== Si:dkey-183i3.5 (si:dkey-183i3.5) in Danio rerio ==

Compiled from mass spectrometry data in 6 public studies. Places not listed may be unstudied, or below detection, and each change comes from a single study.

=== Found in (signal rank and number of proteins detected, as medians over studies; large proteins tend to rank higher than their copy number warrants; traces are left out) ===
- larval trunk  rank 250 of 5700 (1 study)
- embryo  rank 280 of 4600 (2 studies, 200 to 370)
- eye  rank 280 of 2700 (1 study)
- endothelial cells  rank 1300 of 2000 (1 study)
- larva  rank 4000 of 6000 (1 study)